## Membrane protein fraction of Nitrospira moscoviensis grown on nitrite [1-342 of 685]

Nitrospira moscoviensis is a nitrite-oxidizing bacterium that lives by oxidizing nitrite to nitrate and fixes CO2 through the reductive TCA cycle. Cells from a nitrite-fed continuous bioreactor were broken in a French press, membranes were collected by ultracentrifugation and solubilized with detergent, and the proteins were digested for shotgun mass spectrometry. This page covers one of several protease digests used to improve coverage of membrane proteins.

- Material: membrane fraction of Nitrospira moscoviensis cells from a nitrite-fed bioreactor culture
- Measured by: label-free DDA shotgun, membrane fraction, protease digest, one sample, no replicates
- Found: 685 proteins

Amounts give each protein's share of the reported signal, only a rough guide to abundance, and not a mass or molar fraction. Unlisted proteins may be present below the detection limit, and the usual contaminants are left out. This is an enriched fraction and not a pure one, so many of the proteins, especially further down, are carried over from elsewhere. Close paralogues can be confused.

| Rank | Gene | Description | Abundance (%) |
| --- | --- | --- | --- |
| 1 | NITMOv2_2507 | OmpA-like domain-containing protein | 12 |
| 2 | groEL | 60 kDa chaperonin | 12 |
| 3 | NITMOv2_0198 | Putative Outer membrane protein OmpA/MotB family | 7.9 |
| 4 | NITMOv2_1830 | Putative Vitamin B12 transporter BtuB | 6.6 |
| 5 | hupB | DNA-binding protein HU-beta | 5.1 |
| 6 | atpD | ATP synthase subunit beta | 3.6 |
| 7 | glnA | Glutamine synthetase | 2.9 |
| 8 | NITMOv2_4425 | Alginate export domain-containing protein | 2.9 |
| 9 | pal | Peptidoglycan-associated protein | 2.2 |
| 10 | NITMOv2_3640 | Putative Nitrite oxidoreductase cytochrome c containing membrane subunit | 2.2 |
| 11 | bfrB | Bacterioferritin | 1.7 |
| 12 | rplJL | Multifunctional fusion protein | 1.6 |
| 13 | atpA | ATP synthase subunit alpha | 1.5 |
| 14 | NITMOv2_4538 | Putative Nitrite oxidoreductase alpha subunit | 1.4 |
| 15 | rplI | 50S ribosomal protein L9 | 1.4 |
| 16 | NITMOv2_4475 | Uncharacterized protein | 1.1 |
| 17 | rplM | 50S ribosomal protein L13 | 1.1 |
| 18 | NITMOv2_3642 | Putative dihem cytochrome c | 0.97 |
| 19 | NITMOv2_4476 | Uncharacterized protein | 0.88 |
| 20 | NITMOv2_1616 | Transporter | 0.88 |
| 21 | bfrA | Bacterioferritin | 0.86 |
| 22 | NITMOv2_3660 | Plastocyanin-like domain-containing protein | 0.71 |
| 23 | NITMOv2_3641 | Putative monohem cytochrome c | 0.66 |
| 24 | rplE | 50S ribosomal protein L5 | 0.65 |
| 25 | rplF | 50S ribosomal protein L6 | 0.64 |
| 26 | rplY | 50S ribosomal protein L25 | 0.53 |
| 27 | NITMOv2_0731 | Putative Cytochrome c | 0.51 |
| 28 | rpoA | DNA-directed RNA polymerase subunit alpha | 0.48 |
| 29 | aclA | ATP citrate lyase alpha subunit | 0.45 |
| 30 | NITMOv2_3624 | Putative Nitrite oxidoreductase membrane subunit | 0.43 |
| 31 | rplQ | 50S ribosomal protein L17 | 0.41 |
| 32 | NITMOv2_3827 | DUF2934 domain-containing protein | 0.4 |
| 33 | NITMOv2_0954 | Uncharacterized protein | 0.39 |
| 34 | rpoC | DNA-directed RNA polymerase subunit beta' | 0.39 |
| 35 | NITMOv2_0200 | DUF481 domain-containing protein | 0.38 |
| 36 | rplD | 50S ribosomal protein L4 | 0.36 |
| 37 | NITMOv2_1614 | TonB-dependent receptor | 0.33 |
| 38 | NITMOv2_0025 | Multidrug efflux system protein | 0.33 |
| 39 | hemL | Glutamate-1-semialdehyde 2 1-aminomutase | 0.33 |
| 40 | NITMOv2_2298 | LysM domain-containing protein | 0.32 |
| 41 | tufB | Elongation factor Tu | 0.31 |
| 42 | rplW | 50S ribosomal protein L23 | 0.31 |
| 43 | idh | Isocitrate dehydrogenase (NADP(+)) | 0.31 |
| 44 | NITMOv2_0584 | Lipoprotein | 0.3 |
| 45 | atpG | ATP synthase gamma chain | 0.29 |
| 46 | NITMOv2_0169 | OmpA-like domain-containing protein | 0.28 |
| 47 | rpsH | 30S ribosomal protein S8 | 0.28 |
| 48 | NITMOv2_4065 | Urate oxidase N-terminal domain-containing protein | 0.28 |
| 49 | rpsP | 30S ribosomal protein S16 | 0.27 |
| 50 | glgB | 1 4-alpha-glucan branching enzyme GlgB | 0.27 |
| 51 | rpoB | DNA-directed RNA polymerase subunit beta | 0.26 |
| 52 | NITMOv2_1342 | Putative NHL repeat protein | 0.25 |
| 53 | rplA | 50S ribosomal protein L1 | 0.25 |
| 54 | NITMOv2_4575 | Putative general secretion pathway protein D | 0.24 |
| 55 | NITMOv2_0186 | Uncharacterized protein | 0.24 |
| 56 | NITMOv2_1246 | Putative Type IV pili biogenesis protein PilQ | 0.23 |
| 57 | NITMOv2_0279 | DUF4398 domain-containing protein | 0.23 |
| 58 | bcp3 | Peroxiredoxin | 0.23 |
| 59 | rplC | 50S ribosomal protein L3 | 0.23 |
| 60 | atpF | ATP synthase subunit b | 0.23 |
| 61 | NITMOv2_0024 | RND efflux system membrane fusion protein | 0.22 |
| 62 | rplS | 50S ribosomal protein L19 | 0.22 |
| 63 | atpH | ATP synthase subunit delta | 0.21 |
| 64 | rplO | 50S ribosomal protein L15 | 0.21 |
| 65 | NITMOv2_0554 | Putative TonB-dependent receptor | 0.21 |
| 66 | atpE | ATP synthase subunit c | 0.2 |
| 67 | tcmO | Tetracenomycin polyketide synthesis 8-O-methyl transferase TcmO | 0.19 |
| 68 | ttgC | RND efflux system outer membrane factor lipoprotein | 0.19 |
| 69 | pepA | Probable cytosol aminopeptidase | 0.19 |
| 70 | ppdK | Pyruvate phosphate dikinase | 0.19 |
| 71 | rplT | 50S ribosomal protein L20 | 0.18 |
| 72 | NITMOv2_0734 | Putative Quinol-cytochrome c reductase FeS subunit modulated with PRC-barrel (Modular protein) | 0.18 |
| 73 | NITMOv2_3178 | Lipoprotein | 0.18 |
| 74 | dnaK | Chaperone protein DnaK | 0.17 |
| 75 | NITMOv2_3711 | Lipoprotein | 0.15 |
| 76 | NITMOv2_4293 | Putative Outer membrane efflux protein | 0.14 |
| 77 | rplP | 50S ribosomal protein L16 | 0.14 |
| 78 | NITMOv2_3819 | Putative Universal stress protein UspA | 0.14 |
| 79 | rbpA | Putative RNA-binding protein RbpA | 0.14 |
| 80 | rplB | 50S ribosomal protein L2 | 0.14 |
| 81 | rpsB | 30S ribosomal protein S2 | 0.14 |
| 82 | rplV | 50S ribosomal protein L22 | 0.14 |
| 83 | NITMOv2_1011 | Putative Mercuric reductase | 0.13 |
| 84 | aclB | ATP-citrate lyase beta subunit | 0.13 |
| 85 | acnA | Aconitate hydratase | 0.13 |
| 86 | NITMOv2_3175 | Lipoprotein LPP20-like domain-containing protein | 0.12 |
| 87 | atpC | ATP synthase epsilon chain | 0.12 |
| 88 | rplN | 50S ribosomal protein L14 | 0.12 |
| 89 | rpmC | 50S ribosomal protein L29 | 0.12 |
| 90 | NITMOv2_1165 | Lipoprotein | 0.11 |
| 91 | rplK | 50S ribosomal protein L11 | 0.11 |
| 92 | rpsO | 30S ribosomal protein S15 | 0.11 |
| 93 | NITMOv2_1444 | Lipoprotein | 0.11 |
| 94 | NITMOv2_3323 | Putative Signal peptide peptidase SppA | 0.11 |
| 95 | NITMOv2_3447 | Putative TonB-dependent siderophore receptor | 0.1 |
| 96 | NITMOv2_3786 | Putative dCTP deaminase | 0.099 |
| 97 | NITMOv2_2440 | Glycine-zipper-containing OmpA-like membrane domain-containing protein | 0.099 |
| 98 | NITMOv2_2519 | Putative Small-conductance mechanosensitive channel MscS | 0.098 |
| 99 | bcp2 | Peroxiredoxin | 0.095 |
| 100 | cspE | DNA-binding transcriptional repressor | 0.093 |
| 101 | rpmA | 50S ribosomal protein L27 | 0.093 |
| 102 | hisD | Histidinol dehydrogenase | 0.091 |
| 103 | rpmB | 50S ribosomal protein L28 | 0.091 |
| 104 | rpsG | 30S ribosomal protein S7 | 0.089 |
| 105 | NITMOv2_1266 | Uncharacterized protein | 0.088 |
| 106 | rpsE | 30S ribosomal protein S5 | 0.088 |
| 107 | NITMOv2_3644 | Uncharacterized protein | 0.086 |
| 108 | NITMOv2_0740 | Putative nitrite oxidoreductase membrane subunit | 0.086 |
| 109 | NITMOv2_1273 | ABC transporter ATP-binding protein NrtD | 0.084 |
| 110 | rpsD | 30S ribosomal protein S4 | 0.083 |
| 111 | NITMOv2_4549 | Putative VacJ-like lipoprotein | 0.083 |
| 112 | Stoml | Stomatin-like protein 2 | 0.082 |
| 113 | ilvD | Dihydroxy-acid dehydratase | 0.081 |
| 114 | NITMOv2_3643 | Cytochrome ubiquinol oxidase subunit I | 0.081 |
| 115 | htrA | Putative periplasmic serine endoprotease DegP-like | 0.079 |
| 116 | NITMOv2_3693 | Putative Tol-Pal system protein YbgF | 0.079 |
| 117 | mreB | Cell wall structural complex MreBCD actin-like component MreB | 0.079 |
| 118 | NITMOv2_0733 | Putative Monoheme cytochrome c | 0.078 |
| 119 | NITMOv2_4519 | Rieske iron-sulfur protein | 0.077 |
| 120 | NITMOv2_2615 | Putative Heavy metal efflux system membrane fusion protein | 0.076 |
| 121 | NITMOv2_1004 | Uncharacterized protein | 0.075 |
| 122 | NITMOv2_3177 | Penicillin-binding protein activator LpoB | 0.075 |
| 123 | sgaA | Serine-glyoxylate transaminase | 0.072 |
| 124 | NITMOv2_3628 | Uncharacterized protein | 0.071 |
| 125 | NITMOv2_0375 | Protein QmcA | 0.071 |
| 126 | NITMOv2_1527 | Lipoprotein | 0.07 |
| 127 | nrdJ | Vitamin B12-dependent ribonucleotide reductase | 0.07 |
| 128 | secA | Protein translocase subunit SecA | 0.07 |
| 129 | NITMOv2_1147 | Band 7 domain-containing protein | 0.068 |
| 130 | rpsI | 30S ribosomal protein S9 | 0.067 |
| 131 | NITMOv2_3655 | Rhamnogalacturonan lyase domain-containing protein | 0.067 |
| 132 | NITMOv2_4118 | Lipoprotein | 0.066 |
| 133 | NITMOv2_1179 | HEAT repeat domain-containing protein | 0.066 |
| 134 | yvqK | Cob(I)yrinic acid a c-diamide adenosyltransferase | 0.065 |
| 135 | NITMOv2_3791 | Lipoprotein | 0.063 |
| 136 | NITMOv2_1443 | LPS-assembly protein LptD | 0.063 |
| 137 | rpsF | 30S ribosomal protein S6 | 0.063 |
| 138 | rplR | 50S ribosomal protein L18 | 0.061 |
| 139 | rpsC | 30S ribosomal protein S3 | 0.06 |
| 140 | NITMOv2_4495 | HEAT repeat domain-containing protein | 0.06 |
| 141 | NITMOv2_2289 | Lipoprotein | 0.059 |
| 142 | NITMOv2_4532 | CHASE3 domain-containing protein | 0.059 |
| 143 | rplU | 50S ribosomal protein L21 | 0.059 |
| 144 | forC | 2-oxoglutarate:ferredoxin oxidoreductase gamma subunit | 0.059 |
| 145 | argJ | Arginine biosynthesis bifunctional protein ArgJ | 0.059 |
| 146 | rpsA | 30S ribosomal protein S1 | 0.059 |
| 147 | NITMOv2_3176 | Uncharacterized protein | 0.057 |
| 148 | NITMOv2_1176 | Lipoprotein | 0.056 |
| 149 | rpsM | 30S ribosomal protein S13 | 0.055 |
| 150 | NITMOv2_1735 | CBS domain-containing protein | 0.055 |
| 151 | NITMOv2_0566 | Putative TonB-dependent receptor | 0.054 |
| 152 | rpsJ | 30S ribosomal protein S10 | 0.053 |
| 153 | rpsQ | 30S ribosomal protein S17 | 0.053 |
| 154 | NITMOv2_2572 | PepSY domain-containing protein | 0.052 |
| 155 | rpsU | 30S ribosomal protein S21 | 0.052 |
| 156 | ihfA | Integration host factor subunit alpha | 0.05 |
| 157 | NITMOv2_4131 | Hemoglobin-like protein HbN (Modular protein) (Modular protein) | 0.05 |
| 158 | nnr | Bifunctional NAD(P)H-hydrate repair enzyme | 0.049 |
| 159 | NITMOv2_3694 | Putative Tol-Pal system protein YbgF (Modular protein) | 0.049 |
| 160 | metK | S-adenosylmethionine synthase | 0.049 |
| 161 | NITMOv2_1002 | Uncharacterized protein | 0.048 |
| 162 | secY | Protein translocase subunit SecY | 0.048 |
| 163 | NITMOv2_0118 | Putative Tn7-like transposition protein C | 0.048 |
| 164 | NITMOv2_4561 | TIGR00266 family protein | 0.048 |
| 165 | rpsT | 30S ribosomal protein S20 | 0.047 |
| 166 | NITMOv2_4574 | Uncharacterized protein | 0.046 |
| 167 | NITMOv2_3540 | Putative Outer membrane protein assembly factor YaeT | 0.046 |
| 168 | NITMOv2_0869 | Cell shape-determining protein MreC | 0.045 |
| 169 | NITMOv2_2049 | Putative Murein lipoprotein (Modular protein) | 0.045 |
| 170 | NITMOv2_3816 | Tetratricopeptide repeat protein | 0.045 |
| 171 | NITMOv2_0996 | Mannosylglycerate hydrolase MGH1-like glycoside hydrolase domain-containing protein | 0.043 |
| 172 | NITMOv2_0735 | Putative Quinol-cytochrome c reductase cytochrome b subunit | 0.043 |
| 173 | NITMOv2_0306 | Outer membrane protein beta-barrel domain-containing protein | 0.043 |
| 174 | tolB | Protein TolB | 0.041 |
| 175 | NITMOv2_2506 | Uncharacterized protein | 0.041 |
| 176 | fecA | Iron(III) dicitrate transport protein FecA | 0.041 |
| 177 | rpsS | 30S ribosomal protein S19 | 0.041 |
| 178 | rpoD | RNA polymerase sigma factor SigA | 0.04 |
| 179 | NITMOv2_2241 | Putative Carboxymethylenebutenolidase | 0.04 |
| 180 | NITMOv2_1746 | Thiamine-binding protein domain-containing protein | 0.039 |
| 181 | fumC | Fumarate hydratase class II | 0.039 |
| 182 | rbpF | Putative RNA-binding protein RbpF | 0.038 |
| 183 | NITMOv2_3879 | CBM20 domain-containing protein | 0.038 |
| 184 | ilvC | Ketol-acid reductoisomerase (NADP(+)) | 0.037 |
| 185 | rho | Transcription termination factor Rho | 0.036 |
| 186 | ahcY | Adenosylhomocysteinase | 0.036 |
| 187 | NITMOv2_0409 | Lipoprotein | 0.035 |
| 188 | rplX | 50S ribosomal protein L24 | 0.035 |
| 189 | NITMOv2_0741 | Putative dihem cytochrome c | 0.035 |
| 190 | NITMOv2_1271 | Putative nitrate ABC transporter nitrate binding protein NrtA | 0.035 |
| 191 | glgA | Glycogen synthase | 0.034 |
| 192 | NITMOv2_3369 | Putative General secretion pathway protein D | 0.034 |
| 193 | tyrS | Tyrosine--tRNA ligase | 0.034 |
| 194 | NITMOv2_0556 | Putative Outer membrane lipoprotein Slp | 0.033 |
| 195 | NITMOv2_3684 | Peptidase C14 caspase domain-containing protein | 0.033 |
| 196 | forA | Pyruvate:ferredoxin oxidoreductase alpha subunit | 0.033 |
| 197 | NITMOv2_4492 | EfeO-type cupredoxin-like domain-containing protein | 0.033 |
| 198 | guaB | Inosine-5'-monophosphate dehydrogenase | 0.033 |
| 199 | NITMOv2_1768 | Uncharacterized protein | 0.033 |
| 200 | ftsH | ATP-dependent zinc metalloprotease FtsH | 0.032 |
| 201 | trpE | Anthranilate synthase component 1 | 0.031 |
| 202 | NITMOv2_3779 | Uncharacterized protein | 0.03 |
| 203 | NITMOv2_0201 | AsmA domain-containing protein | 0.03 |
| 204 | NITMOv2_4500 | HEAT repeat domain-containing protein | 0.03 |
| 205 | recA | Protein RecA | 0.03 |
| 206 | bioA | Adenosylmethionine-8-amino-7-oxononanoate aminotransferase | 0.03 |
| 207 | pdxA | 4-hydroxythreonine-4-phosphate dehydrogenase | 0.03 |
| 208 | folE | GTP cyclohydrolase 1 | 0.03 |
| 209 | pdaD | Putative pyruvoyl-dependent arginine decarboxylase | 0.029 |
| 210 | NITMOv2_3763 | Periplasmic heavy metal sensor | 0.029 |
| 211 | NITMOv2_3415 | Uncharacterized protein | 0.029 |
| 212 | hflC | Protein HflC | 0.029 |
| 213 | gspG | General secretion pathway protein G | 0.029 |
| 214 | porC | Pyruvate:ferredoxin oxidoreductase gamma subunit | 0.029 |
| 215 | fbaB | Fructose-bisphosphate aldolase class I | 0.029 |
| 216 | rpmH | 50S ribosomal protein L34 | 0.028 |
| 217 | eno | Enolase | 0.028 |
| 218 | yhbC | Ribosome maturation factor RimP | 0.028 |
| 219 | mtnP | S-methyl-5'-thioadenosine phosphorylase | 0.028 |
| 220 | NITMOv2_3539 | Putative Outer membrane chaperone Skp (Modular protein) | 0.028 |
| 221 | czcA | Cation efflux system protein CzcA | 0.028 |
| 222 | bcp | Peroxiredoxin | 0.028 |
| 223 | NITMOv2_2263 | Uncharacterized protein | 0.028 |
| 224 | coaD | Phosphopantetheine adenylyltransferase | 0.028 |
| 225 | NITMOv2_4593 | Putative Peptidase M20 | 0.027 |
| 226 | NITMOv2_3472 | Putative periplasmic serine endoprotease DegP-like | 0.027 |
| 227 | NITMOv2_3174 | Uncharacterized protein | 0.027 |
| 228 | NITMOv2_0725 | Putative Surface antigen D15 | 0.026 |
| 229 | NITMOv2_2039 | Uncharacterized protein | 0.025 |
| 230 | NITMOv2_1336 | Uncharacterized protein | 0.025 |
| 231 | NITMOv2_2080 | Stress-induced protein | 0.025 |
| 232 | rsfS | Ribosomal silencing factor RsfS | 0.025 |
| 233 | NITMOv2_0246 | Outer membrane protein assembly factor BamE domain-containing protein | 0.025 |
| 234 | ilvH | Acetolactate synthase small subunit | 0.024 |
| 235 | NITMOv2_4307 | Uncharacterized protein | 0.024 |
| 236 | NITMOv2_1474 | Lipoprotein | 0.024 |
| 237 | NITMOv2_3414 | Porin | 0.023 |
| 238 | sucC | Succinate--CoA ligase | 0.023 |
| 239 | rpsL | 30S ribosomal protein S12 | 0.023 |
| 240 | yrbD | Putative ABC transporter periplasmic binding component ATP-dependent toluene efflux transporter | 0.023 |
| 241 | aroB | 3-dehydroquinate synthase | 0.023 |
| 242 | rpmI | 50S ribosomal protein L35 | 0.023 |
| 243 | NITMOv2_0736 | Uncharacterized protein | 0.022 |
| 244 | gyrA | DNA gyrase subunit A | 0.022 |
| 245 | nrtB | Nitrate ABC transporter integral membrane subunit (Modular protein) | 0.022 |
| 246 | secE | Protein translocase subunit SecE | 0.022 |
| 247 | groS | 10 kDa chaperonin | 0.022 |
| 248 | NITMOv2_2963 | DUF2934 domain-containing protein | 0.022 |
| 249 | NITMOv2_4581 | Lipoprotein | 0.022 |
| 250 | NITMOv2_4533 | Putative Nitrite oxidoreductase beta subunit | 0.022 |
| 251 | NITMOv2_4457 | Transcriptional regulator LuxR family | 0.022 |
| 252 | serA | D-3-phosphoglycerate dehydrogenase | 0.022 |
| 253 | clpC | Negative regulator of genetic competence ClpC/MecB | 0.022 |
| 254 | NITMOv2_1479 | Beta-lactamase | 0.022 |
| 255 | NITMOv2_4628 | Peptidylprolyl isomerase | 0.022 |
| 256 | NITMOv2_0185 | Putative Gamma-glutamyl-gamma-aminobutyrate hydrolase | 0.021 |
| 257 | prcB | Proteasome subunit beta | 0.021 |
| 258 | purE | N5-carboxyaminoimidazole ribonucleotide mutase | 0.021 |
| 259 | sdhA | Succinate dehydrogenase or fumarate reductase flavoprotein subunit | 0.021 |
| 260 | NITMOv2_3764 | PepSY domain-containing protein | 0.021 |
| 261 | NITMOv2_4640 | LemA family protein | 0.021 |
| 262 | NITMOv2_3818 | Transcriptional regulator MarR family | 0.021 |
| 263 | NITMOv2_2413 | Uncharacterized protein | 0.02 |
| 264 | NITMOv2_1172 | DUF4340 domain-containing protein | 0.02 |
| 265 | NITMOv2_4462 | Transcriptional regulator MerR family | 0.019 |
| 266 | folD | Bifunctional protein FolD | 0.019 |
| 267 | NITMOv2_1149 | Uncharacterized protein | 0.019 |
| 268 | NITMOv2_2411 | Putative Acriflavine resistance protein A | 0.019 |
| 269 | devR | Transcriptional regulatory protein DevR (DosR) | 0.019 |
| 270 | NITMOv2_1775 | CBS domain-containing protein | 0.019 |
| 271 | gapA | Glyceraldehyde-3-phosphate dehydrogenase | 0.019 |
| 272 | NITMOv2_3878 | HTH tetR-type domain-containing protein | 0.018 |
| 273 | tolQ | Protein TolQ | 0.018 |
| 274 | NITMOv2_2089 | Heat shock protein Hsp20 family | 0.018 |
| 275 | fusA | Elongation factor G | 0.018 |
| 276 | NITMOv2_0633 | Putative Cell division protein DivIVA | 0.018 |
| 277 | amtB | Ammonium transporter | 0.018 |
| 278 | forD | 2-oxoglutarate:ferredoxin oxidoreductase delta subunit | 0.017 |
| 279 | NITMOv2_3603 | Putative Oligoendopeptidase F | 0.017 |
| 280 | cobD | Threonine-phosphate decarboxylase | 0.017 |
| 281 | NITMOv2_0360 | Putative Peptidase S49 signal peptide peptidase SppA | 0.017 |
| 282 | NITMOv2_3430 | YtxH domain-containing protein | 0.017 |
| 283 | NITMOv2_0033 | Appr-1-p processing enzyme family protein | 0.017 |
| 284 | NITMOv2_3903 | Protein-glutamate methylesterase | 0.017 |
| 285 | NITMOv2_0569 | histidine kinase | 0.017 |
| 286 | NITMOv2_4080 | Putative 2-deoxycytidine 5-triphosphate deaminase | 0.017 |
| 287 | NITMOv2_0737 | Uncharacterized protein | 0.017 |
| 288 | glnB | Nitrogen regulatory protein PII | 0.016 |
| 289 | secD | Protein translocase subunit SecD | 0.016 |
| 290 | yrbF | Toluene transporter subunit: ATP-binding component of ABC superfamily | 0.016 |
| 291 | NITMOv2_2228 | Putative cyclase | 0.016 |
| 292 | NITMOv2_0738 | Putative Cytochrome c | 0.016 |
| 293 | NITMOv2_2231 | Outer membrane lipoprotein BamD-like domain-containing protein | 0.016 |
| 294 | NITMOv2_0117 | TniQ domain-containing protein | 0.016 |
| 295 | NITMOv2_0316 | Uncharacterized protein | 0.016 |
| 296 | NITMOv2_3545 | HD/PDEase domain-containing protein | 0.016 |
| 297 | argF | Ornithine carbamoyltransferase | 0.016 |
| 298 | erpA | Iron-sulfur cluster insertion protein ErpA 2 | 0.016 |
| 299 | NITMOv2_0739 | Putative Cytochrome c | 0.016 |
| 300 | NITMOv2_0866 | Putative Peptidyl-prolyl cis-trans isomerase D | 0.015 |
| 301 | lepB | Signal peptidase I | 0.015 |
| 302 | gspF | General secretion pathway protein F | 0.015 |
| 303 | rpmD | 50S ribosomal protein L30 | 0.015 |
| 304 | NITMOv2_1306 | GmrSD restriction endonucleases N-terminal domain-containing protein | 0.015 |
| 305 | NITMOv2_1173 | Uncharacterized protein | 0.015 |
| 306 | NITMOv2_4012 | Lipoprotein | 0.015 |
| 307 | NITMOv2_4856 | UPF0753 protein NITMOv2_4856 | 0.015 |
| 308 | NITMOv2_4294 | Putative ABC-type transport system ATPase and permease component | 0.015 |
| 309 | mrcA | Penicillin-binding protein 1A | 0.014 |
| 310 | NITMOv2_1283 | CBS domain-containing protein | 0.014 |
| 311 | galU | UTP--glucose-1-phosphate uridylyltransferase | 0.014 |
| 312 | glyS | Glycine--tRNA ligase beta subunit | 0.014 |
| 313 | NITMOv2_3419 | HTH luxR-type domain-containing protein | 0.014 |
| 314 | rpoZ | DNA-directed RNA polymerase subunit omega | 0.014 |
| 315 | NITMOv2_3876 | Malto-oligosyltrehalose synthase | 0.013 |
| 316 | NITMOv2_4187 | Nuclear transport factor 2 family protein | 0.013 |
| 317 | NITMOv2_0481 | PurE domain-containing protein | 0.013 |
| 318 | hflK | Protein HflK | 0.012 |
| 319 | NITMOv2_2883 | Uncharacterized protein | 0.012 |
| 320 | pabA | Aminodeoxychorismate synthase subunit II | 0.012 |
| 321 | NITMOv2_0275 | Glucose-6-phosphate isomerase | 0.012 |
| 322 | NITMOv2_3951 | ADP/GDP-polyphosphate phosphotransferase | 0.012 |
| 323 | NITMOv2_3173 | PIN domain-containing protein | 0.012 |
| 324 | NITMOv2_0074 | Uncharacterized protein | 0.012 |
| 325 | NITMOv2_4015 | Lipoprotein | 0.012 |
| 326 | NITMOv2_4299 | NAD-dependent aldehyde dehydrogenase | 0.012 |
| 327 | capD | UDP-glucose 4-epimerase | 0.012 |
| 328 | NITMOv2_3471 | TRAM domain-containing protein | 0.012 |
| 329 | lon | Lon protease | 0.012 |
| 330 | ihfB | Integration host factor (IHF) DNA-binding protein beta subunit | 0.011 |
| 331 | NITMOv2_1093 | Peroxiredoxin | 0.011 |
| 332 | NITMOv2_4221 | Uncharacterized protein | 0.011 |
| 333 | moaB | Molybdenum cofactor biosynthesis protein B | 0.011 |
| 334 | clpP | ATP-dependent Clp protease proteolytic subunit | 0.011 |
| 335 | NITMOv2_1239 | Putative Ribosomal protein S30Ae-family protein sigma-54 modulation protein | 0.011 |
| 336 | NITMOv2_3370 | UDP-glucose/GDP-mannose dehydrogenase family protein | 0.011 |
| 337 | gltD | Glutamate synthase | 0.011 |
| 338 | NITMOv2_4037 | Oxygen sensor histidine kinase NreB | 0.011 |
| 339 | NITMOv2_0264 | Uncharacterized protein | 0.011 |
| 340 | NITMOv2_3298 | Uncharacterized protein | 0.011 |
| 341 | prcA | Proteasome subunit alpha | 0.011 |
| 342 | NITMOv2_4496 | HEAT repeat domain-containing protein | 0.011 |

Outer membrane proteins dominate the top, including OmpA-like proteins, the peptidoglycan-associated lipoprotein Pal and TonB-dependent receptors such as a putative vitamin B12 transporter. Nitrite oxidoreductase subunits, cytochromes c and ATP synthase subunits are also prominent. Abundant cytoplasmic proteins such as GroEL, the histone-like protein HU and many ribosomal proteins show that the preparation is a crude membrane fraction and not pure membranes.